== CNAG_05425 asparagine synthase (glutamine-hydrolyzing) in Cryptococcus neoformans [J9VX68] ==

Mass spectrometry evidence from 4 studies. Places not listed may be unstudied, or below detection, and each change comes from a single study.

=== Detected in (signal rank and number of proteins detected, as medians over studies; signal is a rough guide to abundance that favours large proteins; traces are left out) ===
cultured cells | no. 380 of 2700 (3 studies, 250 to 390)

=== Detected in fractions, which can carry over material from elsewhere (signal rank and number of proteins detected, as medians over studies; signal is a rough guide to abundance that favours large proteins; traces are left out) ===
cultured cells, cytoplasm | no. 230 of 820 (1 study)

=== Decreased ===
DMEM at 37°C and 5% CO2 vs YPD at 30°C, wild type — Cryptococcus neoformans KN99 cells — 1.6-fold (n=4)